Felis catus A0A337SDR6, Protein S100-A11

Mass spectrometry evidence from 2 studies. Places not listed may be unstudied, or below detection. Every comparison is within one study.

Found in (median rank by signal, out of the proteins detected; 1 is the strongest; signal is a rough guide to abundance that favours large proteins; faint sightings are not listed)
connective tissue: #240 of 1800 (1 study)
adipose tissue: #140 of 350 (1 study)
oocytes: #810 of 3200 (1 study)